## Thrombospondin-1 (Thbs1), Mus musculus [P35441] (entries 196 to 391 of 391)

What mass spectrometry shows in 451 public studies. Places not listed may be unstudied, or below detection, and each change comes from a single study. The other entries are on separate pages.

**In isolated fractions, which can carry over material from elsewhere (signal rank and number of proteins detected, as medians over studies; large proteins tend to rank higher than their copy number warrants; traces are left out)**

- dermal fibroblasts, culture medium	no. 30 of 510 (3 studies, 3 to 34)
- MC3T3-E1 cells, matrix vesicles	no. 55 of 1600 (1 study)
- brain endothelial cells, culture medium	no. 63 of 2000 (1 study)
- blood serum, LDL	no. 29 of 400 (1 study)
- cytotoxic T cells, extracellular vesicles	no. 60 of 1500 (1 study)
- blood plasma, extracellular vesicles (Mus musculus with Homo sapiens with Plasmodium vivax)	no. 25 of 250 (1 study)
- bone marrow c-Kit+ cells, culture medium	no. 52 of 1000 (1 study)
- pancreatic stellate cells, culture medium	no. 26 of 260 (1 study)
- cultured cancer cell lines, extracellular vesicles	no. 64 of 1400 (1 study)
- blood plasma, extracellular vesicles	no. 72 of 1500 (3 studies, 36 to 200)
- dermal fibroblasts, extracellular matrix	no. 26 of 180 (2 studies, 24 to 28)
- blood serum, HDL	no. 50 of 610 (1 study)
- bone marrow neutrophils, neutrophil extracellular traps (Mus musculus with SFTS virus)	no. 130 of 4200 (1 study)
- C2C12 cells, extracellular vesicles	no. 53 of 540 (1 study)
- blood serum, depleted of abundant proteins	no. 64 of 740 (5 studies, 14 to 79)
- blood serum, glycoprotein enrichment	no. 60 of 600 (1 study)
- 3T3-J2 fibroblasts, culture medium	no. 120 of 1100 (1 study)
- primary myoblasts, cytoplasm	no. 240 of 3800 (1 study)
- spleen macrophages, culture medium	no. 66 of 280 (1 study)
- small intestine, extracellular vesicles	no. 120 of 900 (1 study)
- primary hepatocytes, culture medium	no. 210 of 2900 (1 study)
- pancreatic ductal adenocarcinoma cells, integrin adhesion complexes	no. 86 of 420 (1 study)
- blood serum, extracellular vesicles (Mus musculus with Leishmania infantum)	no. 73 of 280 (1 study)
- B16-F10 cells, extracellular vesicles	no. 170 of 1400 (2 studies, 45 to 290)
- B16-F1 cells, extracellular vesicles	no. 170 of 1500 (1 study)
- brown adipocytes, mitochondria	no. 300 of 3200 (1 study)
- lung, nuclear extract	no. 460 of 7400 (1 study)
- bone marrow neutrophils, neutrophil extracellular traps	no. 370 of 4600 (1 study)
- B16-F1R2 cells, extracellular vesicles	no. 220 of 1500 (1 study)
- reprogrammed hepatocytes, culture medium	no. 230 of 1700 (1 study)
- 4T1 cells, microvesicles	no. 120 of 460 (1 study)
- bone marrow-derived dendritic cells, phagosomes	no. 300 of 2300 (1 study)
- hepatocytes, culture medium	no. 240 of 1400 (1 study)
- embryonic fibroblasts, chromatin gradient fraction 4	no. 280 of 1900 (1 study)
- iKras PDAC cells, RNA-bound proteins (OOPS interface)	no. 310 of 2200 (1 study)
- embryonic fibroblasts, culture medium	no. 330 of 2300 (2 studies, 250 to 400)
- pancreas, extracellular matrix-enriched fraction	no. 280 of 1200 (1 study)
- gonadal white adipocytes, culture medium	no. 690 of 6900 (1 study)
- hepatic stellate cells, cytosol	no. 460 of 3100 (1 study)
- embryonic fibroblasts, chromatin gradient fraction 2	no. 400 of 1900 (1 study)
- heart left ventricle, soluble fraction	no. 580 of 3800 (1 study)
- epiblast stem cells, chromatin	no. 610 of 4000 (1 study)
- heart, mitochondria	no. 490 of 2500 (2 studies, 340 to 650)
- heart, membranes	no. 720 of 4900 (1 study)
- brown adipose tissue, mitochondria	no. 680 of 4300 (1 study)
- hepatic stellate cells, membranes	no. 670 of 3900 (1 study)
- small intestinal epithelial cells, membranes	no. 970 of 6400 (1 study)
- C2C12 cells, cytoplasm	no. 1100 of 6900 (1 study)
- tail tendon, soluble fraction	no. 700 of 2600 (1 study)
- heart, decellularized extracellular matrix	no. 720 of 2600 (1 study)
- T-cell blasts, exosomes	no. 930 of 3100 (1 study)

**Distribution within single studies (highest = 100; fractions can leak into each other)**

- spleen 100, cerebellum 21, telencephalon 17, liver 17, down to skeletal muscle 13
- lung 100, spleen 27, kidney 1, thymus 1
- tendon 100, muscle-tendon junction 13, skeletal muscle 3
- cultured microglia 100
- kidney 100, liver 93, brain 32
- spleen 100, bone marrow 89, lung 33, gonadal adipose tissue 10, down to brain 2
- sciatic nerve 100, dorsal root ganglion 39, paw skin 37, dorsal spinal cord 10
- fractions of neural stem cells: nucleus 100, whole 59, cytosol 29
- fractions of 4T1 cells: small extracellular vesicles 100, 2800 g pellet 39, motile vesicles 29, large extracellular vesicles 16, down to blebbisomes 10

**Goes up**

- low-quality vs standard-quality feeder layer, medium at 16 h [conditioned medium of lethally irradiated mouse 3T3-J2 fibroblast feeder cells]: 2.1x (n=3)
- high-fat diet vs normal chow diet [aorta arch of adult male Ldlr-/- mice]: 19x (n=5)
- angiotensin II infusion vs saline [aorta segments of adult male Apoe-/- mice]: 2.6x (n=48)
- angiotensin II infusion vs saline [aorta segments of adult male Ldlr-/- mice]: 2.2x (n=48)
- high-fat diet vs regular chow diet, 3 months [aorta of Ldlr-deficient mice]: 2.2x (n=4)
- high-fat diet vs regular chow diet, 6 months [aorta of Ldlr-deficient mice]: 2.8x (n=4)
- angiotensin II infusion vs no angiotensin II, in control mice [whole aorta of Srf-floxed mice treated with tamoxifen]: 2.2x (n=6)
- MYCi361 vs untreated, both activated [primary B cells from mouse lymph nodes]: 1.9x (n=3)
- TLR9 ligand added vs none, in wild-type B cells stimulated with anti-IgM and anti-CD40 [splenic CD23+ B cells from mice, purified and stimulated in vitro]: 1.6x (n=4)
- TLR9 ligand added vs none, in Rock1 knockout B cells stimulated with anti-IgM and anti-CD40 [splenic CD23+ B cells from mice, purified and stimulated in vitro]: 1.6x (n=4)
- anti-CD40 (40 h) vs naive [B cells purified from lymph nodes of adult C57BL/6 mice]: 3.2x (n=3)
- 12 days after Trypanosoma brucei brucei infection vs before infection, in control Black mice [blood plasma of C57BL/6 (Black) mice]: 3.8x (n=3)
- M1 polarisation vs M0, wild-type macrophages [conditioned medium (secretome) of cultured wild-type mouse bone marrow-derived macrophages]: 28x (n=4)
- M1 polarisation vs M0, c-Rel knockout macrophages [conditioned medium (secretome) of cultured c-Rel knockout mouse bone marrow-derived macrophages]: 9x (n=4)
- LPS vs unstimulated [neutrophil extracellular traps released by mouse bone marrow neutrophils]: 2x (n=3)
- LPS (48 h) vs unchallenged, wild type mice [bronchoalveolar lavage fluid of mice]: 4.6x
- LPS (48 h) vs unchallenged, mannose receptor knockout mice [bronchoalveolar lavage fluid of mice]: 3.2x
- Igf2 GGCT motif deletion vs wild type [C2C12 mouse myoblast cell lysates]: 2x
- T-cadherin siRNA vs control siRNA [C2C12 mouse myotubes]: 1.9x (n=4)
- Acly shRNA knockdown vs control [mouse C3H10T1/2 cells]: 2x (n=3)
- DSS colitis day 10 vs healthy [decellularized extracellular matrix of colon from mice]: 4x (n=5)
- DSS colitis day 38 vs healthy [decellularized extracellular matrix of colon from mice]: 2.3x (n=5)
- wild-type C. rodentium-attached cells (6 dpi) vs uninfected [EpCAM+ colonic epithelial cells sorted from distal colon of C57BL/6 mice]: 1.5x (n=3)
- C. rodentium-attached vs non-attached cells, CRM12 infection at 6 dpi [EpCAM+ colonic epithelial cells sorted from distal colon of C57BL/6 mice]: 1.3x (n=3)
- ZNG1 mutant vs wild type, both with Beng50 [cultured mouse cells with mutant ZNG1 vs cultured mouse cells with wild-type ZNG1]: 3.2x (n=4)
- treated vs untreated [distal colon of mice]: 2.9x (n=8)
- oxaliplatin (50 uM, 48 h) vs vehicle [cultured dorsal root ganglion explants of adult wild-type mice]: 2.3x (n=4)
- oxaliplatin (25 uM, 48 h) vs vehicle [cultured dorsal root ganglion explants of adult wild-type mice]: 1.7x (n=4)
- CYLD-deficient vs wild-type, day 3 of reprogramming [mouse embryonic fibroblasts and early iPSC colonies during reprogramming with Yamanaka factors]: 4.3x (n=3)
- 50 nM rapamycin (40 h) vs DMSO in control cells [mouse EPP2 pancreatic cancer cells with doxycycline-induced Cas9]: 1.5x (n=5)
- 6-AN/Cys@ZIF-8 (24 h) vs untreated [mouse Hepa1-6 hepatoma cells]: 2.4x (n=4)
- TGFB1 vs untreated, in wild-type hepatocytes [conditioned medium (secretome) of cultured wild-type mouse hepatocytes]: 4.2x (n=4)
- TGFB1 vs untreated, in c-Rel knockout hepatocytes [conditioned medium (secretome) of cultured c-Rel knockout mouse hepatocytes]: 2.8x (n=4)
- day 4 neutrophils vs day 0 progenitors, control cells [neutrophils differentiated from mouse Hoxb8 cells for 4 days vs mouse Hoxb8 cell-derived progenitors, before differentiation]: 66x (n=3)
- ischemia-reperfusion injury vs sham, both on control diet [kidney of male mice]: 3x (n=3)
- ischemia-reperfusion injury vs sham, both on methionine-deprived diet [kidney of male mice]: 1.5x (n=3)
- AML1-ETO-driven vs MLL-AF9-driven leukemia [leukemia stem cell-enriched GFP+Kit+ bone marrow cells from mice transplanted with LSK cells transduced with an oncogene]: quantified only in AML1-ETO (n=4)
- Apc/Smad4 intestinal cancer cachexia vs wild-type littermates, females [liver of C57BL/6N-background mice]: 1.5x (n=2)
- SEKI melanoma xenograft cachexia vs tumour-free controls, females [liver of BALB/c nude mice]: 1.9x (n=2)
- SEKI melanoma xenograft cachexia vs tumour-free controls, males [liver of BALB/c nude mice]: 1.5x (n=2)
- liver-specific Lonp1 knockout vs wild type [liver of mice]: 1.6x (n=3)
- bleomycin vs saline, in Vcan heterozygous mice [lung tissue of mice]: 3.2x (n=3)
- 32 °C vs 37 °C, both in 350 mOsm/l medium [quiescent primary lung fibroblasts from mice, grown to confluence in culture]: 2x (n=2)
- cisplatin-treated alveolar lesions vs vehicle-treated central lesions [microdissected small cell lung cancer tumor areas from formalin-fixed lungs of RPF genetically engineered mice]: 4.3x (n=3)
- Neisseria OMVs (50 µg/mL, 24 h) vs PBS [mouse macrophages in culture]: 2.3x (n=3)
- Ba-EVs (periodontitis model) vs control EVs [extracellular vesicles from mouse macrophage cultures]: 1.4x (n=3)
- LPS (100 ng/ml, 24 h) vs untrained [macrophages differentiated in culture from mouse Hoxb8 progenitors with M-CSF]: 4.2x (n=4)
- poly(I:C) (10 µg/ml, 24 h) vs untrained [macrophages differentiated in culture from mouse Hoxb8 progenitors with M-CSF]: 2.1x (n=4)
- osmotic stress (sucrose 450 mosm/L, 24 h) vs control medium, both mock transfected [mouse embryonic fibroblast (MEF) cells]: 5.2x (n=5)
- osmotic stress (sucrose 450 mosm/L, 24 h) vs control medium, both Bpgm knockdown [mouse embryonic fibroblast (MEF) cells]: 3.3x (n=5)
- monocytic MDSC vs TAM [purified monocytic myeloid-derived suppressor cells differentiated ex vivo from bone marrow of C57BL/6 mice vs ex vivo differentiated bone marrow-derived myeloid cells of C57BL/6 mice cultured in B16F0-MCSF conditioned medium]: 10x (n=3)
- RNF185 shRNA knockdown vs empty pLKO vector control [mouse prostate cancer MPC3 cells]: 1.6x (n=3)
- valinomycin with oleic acid vs valinomycin alone [mouse NIH-3T3 fibroblasts]: quantified only in Valinomycin + oleic acid (n=3)
- day 3 vs day 1 after plating, wild-type Erk1 [NIH3T3 mouse fibroblast stable clones expressing human Erk1]: 3x (n=3)
- cerulein-induced acute pancreatitis vs sham [pancreas of mice]: 2.2x (n=6)
- doxycycline-induced ERG expression vs untreated [secreted proteins in conditioned medium of mouse prostate organoids carrying a doxycycline-inducible ERG vector]: 2.7x (n=4)
- treated vs untreated [proximal colon of mice]: 4.6x (n=8)
- 14-week-old vs 4-week-old females [sciatic nerve of C57BL/6J mice]: 2.1x (n=3)
- spared nerve injury vs sham surgery, 7 days after [sciatic nerve of 12-week-old female mice]: 1.6x (n=6)
- 4 weeks vs 1 week of age [spleen of C57BL/6J mice]: 1.6x (n=10)
- smooth muscle-specific LRP1 knockout vs wild type [superior mesenteric artery of 14-week-old mice]: 8.8x (n=4)
- corneal abrasion (18 h) vs basal, in Pax6+/- mutant mice [tears of adult female mice]: quantified only in Female mutant abraded (n=5)
- proximal tubule megalin deletion vs Cre-negative control, before cardiac arrest and CPR [24 h urine collections from adult LRP2(fl/fl);apoE-Cre mice]: 4x (n=2)

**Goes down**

- low-quality vs standard-quality feeder layer, medium at 6 h [conditioned medium of lethally irradiated mouse 3T3-J2 fibroblast feeder cells]: 2.1x (n=3)
- 50 uM H2O2 for 6 h vs untreated [mouse 661W photoreceptor-derived cells]: 1.4x (n=3)
- 50 uM H2O2 for 12 h vs untreated [mouse 661W photoreceptor-derived cells]: 1.8x (n=3)
- day 15 vs day 13 [amniotic fluid of mouse fetuses]: 1.9x (n=3)
- day 17 vs day 11 [amniotic fluid of mouse fetuses]: 2.5x (n=3)
- LPS and IL-4 (24 h) vs naive [CD19+ B cells sorted from lymph nodes of adult C57BL/6 mice]: 2.3x (n=3)
- anti-CD40 + IL-4 (40 h) vs naive [B cells purified from lymph nodes of adult C57BL/6 mice]: 4.9x (n=3)
- Candida albicans infection vs naive, in wild-type mice [blood plasma of C57BL/6J wild-type mice]: 6.5x (n=6)
- yeast infection (72 h) vs naive, in wild-type mice [blood plasma of 8-week-old C57BL/6J wild-type mice]: 6.4x (n=6)
- 5 days after Trypanosoma brucei brucei infection vs before infection, in control Black mice [blood plasma of C57BL/6 (Black) mice]: 7.3x (n=4)
- 5 days after Trypanosoma brucei brucei infection vs before infection, in haptoglobin-knockout mice [blood plasma of haptoglobin-knockout mice]: 5.3x (n=4)
- GATA-2 -77 enhancer mutant vs wild type [FACS-sorted blood progenitor cells from mice]: 1.7x (n=3)
- methyl beta-cyclodextrin (24 h) vs vehicle [membrane fraction of bone marrow cells from INR leukemic mice cultured ex vivo]: 2x (n=3)
- Compound 27 Elovl1 inhibitor (7 days) vs vehicle [membrane fraction of bone marrow cells from INR leukemic mice co-cultured with bone marrow endothelial cells]: 1.7x (n=3)
- global Thbs1 knockout vs C57BL/6 wild type, both infected with P. aeruginosa for 20 h [bronchoalveolar lavage fluid of Thbs1 knockout mice vs bronchoalveolar lavage fluid of C57BL/6 mice]: quantified only in C57BL/6 infected (n=2)
- sorafenib vs DMSO [C2C12 mouse myotubes]: 4.2x (n=3)
- neonatal vs normal-hearing adult [cochleae of male BALB/c mice vs cochleae of adult male BALB/c mice]: 3x (n=3)
- corticosterone (3 h) vs DMSO, at 43 h [cultured mouse cells]: 1.5x (n=4)
- day 3 vs day 0 of reprogramming, wild-type [mouse embryonic fibroblasts and early iPSC colonies during reprogramming with Yamanaka factors]: 23x (n=3)
- day 3 vs day 0 of reprogramming, CYLD-deficient [mouse embryonic fibroblasts and early iPSC colonies during reprogramming with Yamanaka factors]: 6x (n=3)
- 200 nM halofuginone (5 h) vs untreated, in eIF2α S/S cells [mouse embryonic fibroblasts with wild-type eIF2α (S/S)]: 1.9x (n=2)
- 200 nM halofuginone (5 h) vs untreated, in eIF2α A/A cells [mouse embryonic fibroblasts with non-phosphorylatable eIF2α (S51A, A/A)]: 1.4x (n=2)
- Lonp1 siRNA knockdown (48 h) vs non-targeting siRNA [immortalized mouse embryonic fibroblasts]: quantified only in control (n=3)
- Clpp knockout plus Lonp1 knockdown vs control [immortalized mouse embryonic fibroblasts]: quantified only in control (n=3)
- Lonp1 siRNA knockdown vs non-targeting siRNA, both in Clpp knockout cells [immortalized mouse embryonic fibroblasts]: quantified only in CLPP KO (n=3)
- CLPP siRNA vs non-targeting control siRNA [mouse embryonic fibroblasts]: 5.1x (n=4)
- 1.5 mM IMT (48 h) vs untreated control [mouse embryonic fibroblasts]: quantified only in control siRNA (n=4)
- 4 weeks high-fat diet then 4 weeks chow vs 8 weeks regular chow [epididymal visceral white adipose tissue of mice]: 1.5x (n=5)
- medium from Atg7 knockout adipocytes vs medium from wild type adipocytes, both on high-fat diet [medium conditioned for 24 h by gonadal white adipose tissue adipocytes from high-fat-diet-fed mice]: 8.7x (n=4)
- cardiomyocyte Rhot1/2 knockout vs control, at 4 weeks of age [left ventricular heart tissue of mice with cardiomyocyte-selective Rhot1/2 deletion or controls]: 1.4x (n=6)
- differentiated enterocyte-like state (Wnt inhibition with IWP-2) vs crypt-like state (Wnt stimulation with CHIR99021) [mini-gut organoids grown from mouse Lgr5+ intestinal stem cells in Matrigel]: 13x (n=3)
- differentiated enterocyte-like state (Wnt inhibition with IWP-2) vs crypt-like state (Wnt stimulation with CHIR99021) [culture medium of mini-gut organoids grown from mouse Lgr5+ intestinal stem cells]: 40x (n=2)
- differentiated (Wnt inhibition, IWP-2) vs crypt-like (Wnt stimulation, CHIR99021) [mini-gut organoids grown in Matrigel from mouse Lgr5+ intestinal stem cells]: 13x (n=3)
- Foxn1 overexpression vs GFP control, both in normoxia [cultured mouse keratinocytes co-cultured with dermal fibroblasts]: 2.2x
- methionine-deprived diet vs control diet, both after ischemia-reperfusion injury [kidney of male mice]: 1.6x (n=3)
- ethanol vs untreated, in wild-type cells [mouse kidney medullary (KM) cells]: 4.2x (n=3)
- ethanol vs untreated, in Bbs4 knockout cells [mouse kidney medullary (KM) cells]: 2.8x (n=3)
- 4 weeks vs 1 week of age [liver of C57BL/6J mice]: 5.2x (n=10)
- hepatocyte Tsc1 knockout vs wild type [livers of adult female mice after 24 h fasting]: 1.4x (n=4)
- hepatocyte Tsc1 knockout with RagA GTP vs wild type [livers of adult female mice after 24 h fasting]: 1.7x (n=4)
- 450 mOsm/l medium vs 350 mOsm/l control, both at 37 °C [quiescent primary lung fibroblasts from mice, grown to confluence in culture]: 1.4x (n=2)
- low arginine vs normal arginine medium, both with GCN2iB [mouse MBEC4 brain microvascular endothelial cells]: 1.6x (n=3)
- day 21 vs day 7 of osteogenic differentiation [matrix vesicles isolated from extracellular matrix of MC3T3-E1 mouse osteoblast cultures]: 1.3x (n=3)
- 4-hydroxytamoxifen-induced Wnk1 deletion vs ethanol [Wnk1 fl/- MLL-AF9 mouse leukaemia cells grown in culture]: 2.9x (n=4)
- BB94 vs DMSO [conditioned medium of cultured pancreatic cancer cells derived from KPCP mouse tumors]: 2.3x (n=3)
- DMXAA (4 h) vs DMSO [serum-free conditioned medium of mouse RAW264.7 macrophage cells]: 1.6x (n=3)

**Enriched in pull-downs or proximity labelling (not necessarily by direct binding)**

- TurboID pull-down vs general negative control [TurboID streptavidin pull-downs from mouse embryonic fibroblast cells]: 3.6x (n=5)
- TMEM192-3xHA Lyso-IP vs TMEM192-2xFlag control IP [lysosomal immunoprecipitates from doxycycline-inducible Cas9 mouse embryonic fibroblasts expressing TMEM192 tags]: 2x (n=4)
- PSD95 intrabody-TurboID vs control TurboID, AppNL-G-F mice, 6 months [biotinylated proteins captured from hippocampal CA1 pyramidal neurons of mice]: quantified only in APP 6m PSD95 (n=4)
- BMAL1 pull-down vs IgG control, ZT4 [chromatin immunoprecipitates from formaldehyde-crosslinked lung of C57BL/6N mice]: 4.6x (n=3)
- BMAL1 pull-down vs IgG control, ZT7 [chromatin immunoprecipitates from formaldehyde-crosslinked lung of C57BL/6N mice]: 2.6x (n=3)

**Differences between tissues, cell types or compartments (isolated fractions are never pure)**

- MoVes vs small EVs [extracellular vesicles from mouse 4T1 breast cancer cells]: 3.1x lower (n=3)
- MoVes vs large EVs [extracellular vesicles from mouse 4T1 breast cancer cells]: 1.5x higher (n=3)
- GFP-positive interneurons vs GFP-negative cells, both sham [Mus musculus]: 1.9x higher (n=6)
- dorsal spinal cord vs dorsal root ganglia [Mus musculus]: 3.7x lower (n=6)
- kidney vs brain [Mus musculus]: 3x higher (n=2)
- liver vs brain [Mus musculus]: 2.9x higher (n=2)
- lung vs kidney [Mus musculus]: 72x higher (n=3)
- lung vs liver, ZT7 [Mus musculus nuclear extract]: 33x higher (n=3)
- lung vs liver, ZT10 [Mus musculus nuclear extract]: 62x higher (n=3)
- nucleus vs whole cell input [mouse neural stem cells]: 1.7x higher (n=4)
- nucleus vs cytosol [mouse neural stem cells]: 3.4x higher (n=4)
- sorted mast cells vs total peritoneal exudate cells [Mus musculus]: 2x lower (n=6)
- pDC vs cDC1 [Mus musculus]: 2.4x lower (n=4)
- pDC vs cDC2 [Mus musculus]: 2.2x lower (n=4)
- exosomes vs parental cell lysate [Mus musculus T-cell blasts]: 36x higher (n=3)
- exosomes vs parental cell lysate [Mus musculus T-cell blasts]: 16x higher (n=3)
- tendon vs central muscle [soleus muscle of mice, dissected into parts]: 29x higher (n=4)
- tendon vs muscle-tendon junction [soleus muscle of mice, dissected into parts]: 6.7x higher (n=4)
- thymus vs spleen [Mus musculus]: 47x lower (n=3)

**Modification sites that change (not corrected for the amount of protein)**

- S193 phosphorylation (P35441): 450 mOsm/l medium vs 350 mOsm/l control, both at 37 °C [quiescent primary lung fibroblasts from mice, grown to confluence in culture]: 1.6x lower (n=2)
- S193 phosphorylation (P35441): 32 °C vs 37 °C, both in 350 mOsm/l medium [quiescent primary lung fibroblasts from mice, grown to confluence in culture]: 1.8x higher (n=2)
- S93 phosphorylation (P35441): 32 °C vs 37 °C, both in 350 mOsm/l medium [quiescent primary lung fibroblasts from mice, grown to confluence in culture]: 2.1x higher (n=2)